**Staphylococcus aureus Cytosolic protein (SAOUHSC_00406)**

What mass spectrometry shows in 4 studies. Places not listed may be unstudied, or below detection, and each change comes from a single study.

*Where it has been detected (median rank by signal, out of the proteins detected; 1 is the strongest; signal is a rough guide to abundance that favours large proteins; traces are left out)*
- cultured cells	no. 730 of 1600 (3 studies, 590 to 900)

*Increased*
- monensin-resistant mutant 1 vs susceptible parent strain, in Staphylococcus aureus USA300 JE2 strains grown in Mueller-Hinton broth: 1.4× (n=2)

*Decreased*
- 3.13 µM I16 vs DMSO, exponential phase, in Staphylococcus aureus NCTC 8325 cultures in exponential growth phase: 1.7× (n=3)
- 3.13 µM I16 vs DMSO, stationary phase, in Staphylococcus aureus NCTC 8325 cultures in stationary growth phase: 1.6× (n=3)